TG 18:1_35:1

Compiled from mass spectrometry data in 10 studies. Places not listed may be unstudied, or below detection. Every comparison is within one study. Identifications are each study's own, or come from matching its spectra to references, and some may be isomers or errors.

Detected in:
- blood plasma (Homo sapiens) | 3 studies
- blood serum (Homo sapiens) | 1 study
- umbilical cord blood plasma (Homo sapiens) | 1 study
- MCF-7 cells (Homo sapiens) | 1 study
- T-47D cells (Homo sapiens) | 1 study
- A549 cells (Homo sapiens) | 1 study
- bone marrow-derived macrophages (Mus musculus) | 1 study
- liver (Mus musculus) | 1 study
- blood plasma (Mus musculus) | 1 study

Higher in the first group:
- streptozotocin-induced diabetes (16 weeks) vs non-diabetic vehicle — blood plasma of adult male FVB/NJ mice — 5.3-fold (n=6)
- acetylated LDL preload vs untreated — bone marrow-derived macrophages from male C57BL/6J mice — 2.6-fold (n=4)
- TLR2 ligand (48 h) vs untreated — bone marrow-derived macrophages from male C57BL/6J mice — 2-fold (n=4)
- TLR3 ligand (48 h) vs untreated — bone marrow-derived macrophages from male C57BL/6J mice — 15-fold (n=4)
- TLR4 ligand (48 h) vs untreated — bone marrow-derived macrophages from male C57BL/6J mice — 32-fold (n=4); this study has 7 more such comparisons
- TLR3 ligand (24 h) vs untreated — bone marrow-derived macrophages differentiated in culture from C57BL/6J mice — 2.3-fold (n=4)
- TLR4 ligand (24 h) vs untreated — bone marrow-derived macrophages differentiated in culture from C57BL/6J mice — 2.1-fold (n=4)
- TLR2 ligand (48 h) vs untreated — bone marrow-derived macrophages differentiated in culture from C57BL/6J mice — 2.8-fold (n=4)
- TLR3 ligand (48 h) vs untreated — bone marrow-derived macrophages differentiated in culture from C57BL/6J mice — 8.4-fold (n=4); this study has 3 more such comparisons
- TLR2 ligand (48 h) vs untreated, wild type — bone marrow-derived macrophages from C57BL/6J mice — 3.9-fold (n=4)
- TLR3 ligand (48 h) vs untreated, wild type — bone marrow-derived macrophages from C57BL/6J mice — 7.4-fold (n=3)
- TLR4 ligand (48 h) vs untreated, wild type — bone marrow-derived macrophages from C57BL/6J mice — 12-fold (n=4)
- TLR2 ligand (48 h) vs untreated, TRIF knockout — bone marrow-derived macrophages from C57BL/6J mice — 3.6-fold (n=4); this study has 2 more such comparisons
- TLR2 ligand (48 h) vs untreated — bone marrow-derived macrophages from C57BL/6J mice — 3.6-fold (n=4)
- TLR3 ligand (48 h) vs untreated — bone marrow-derived macrophages from C57BL/6J mice — 20-fold (n=4)
- TLR4 ligand (48 h) vs untreated — bone marrow-derived macrophages from C57BL/6J mice — 13-fold (n=4)
- TLR7 ligand (48 h) vs untreated — bone marrow-derived macrophages from C57BL/6J mice — 14-fold (n=4); this study has 2 more such comparisons
- interferon-beta vs untreated — bone marrow-derived macrophages from C57BL/6J mice, wild-type — 1.6-fold (n=4)
- interferon-gamma vs untreated — bone marrow-derived macrophages from C57BL/6J mice, wild-type — 2.7-fold (n=4)
- TLR3 ligand vs untreated — bone marrow-derived macrophages from C57BL/6J mice, wild-type — 7.7-fold (n=4)
- TLR4 ligand vs untreated — bone marrow-derived macrophages from C57BL/6J mice, wild-type — 6.9-fold (n=4); this study has 4 more such comparisons
- chronic 10% CCl4 vs olive oil control — liver of adult male mice — 2-fold (n=6)
- palbociclib (200 nM, 7 days) vs DMSO — human MCF-7 breast cancer cells — 1.7-fold (n=4)
- giredestrant plus palbociclib (7 days) vs DMSO — human MCF-7 breast cancer cells — 3.1-fold (n=4)

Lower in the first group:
- giredestrant plus palbociclib (7 days) vs DMSO — human T-47D breast cancer cells — 2.6-fold (n=4)